Bos taurus NUP214 – Nucleoporin 214

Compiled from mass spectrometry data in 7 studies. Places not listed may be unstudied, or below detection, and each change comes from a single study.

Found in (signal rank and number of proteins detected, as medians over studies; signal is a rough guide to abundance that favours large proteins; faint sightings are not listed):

- MDBK cells — #650 of 3100 (1 study)
- MDBK cells (Bos taurus with Caprine alphaherpesvirus 1) — #760 of 3100 (1 study)
- testis — #1800 of 4400 (1 study)
- blastocyst — #1300 of 2000 (1 study)
- arcuate nucleus — #1900 of 4300 (1 study)
- anterior pituitary — #2100 of 3800 (1 study)
- myoblasts — #3400 of 4800 (1 study)

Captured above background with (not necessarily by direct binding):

- anti-alpha4s pull-down vs OX8 control antibody pull-down, in immunoprecipitates from bovine testis: 13-fold (n=4)